## Vibrio cholerae Small ribosomal subunit protein uS8 (rpsH) [Q9KNZ8]

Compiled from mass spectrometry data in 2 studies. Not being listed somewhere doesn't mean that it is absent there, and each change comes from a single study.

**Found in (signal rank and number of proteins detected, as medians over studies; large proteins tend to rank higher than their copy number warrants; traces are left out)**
cultured cells  rank 140 of 2200 (1 study)

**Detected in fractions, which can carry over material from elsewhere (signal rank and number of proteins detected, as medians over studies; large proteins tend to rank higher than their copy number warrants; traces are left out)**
cultured cells, membranes  rank 150 of 1700 (1 study)

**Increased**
luxO and hapR double knockout vs luxO knockout, in Vibrio cholerae cells: 1.7× (n=4)

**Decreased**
rpoN knockout vs wild type, in Vibrio cholerae cells: 1.6× (n=4)
luxO knockout vs wild type, in Vibrio cholerae cells: 1.6× (n=4)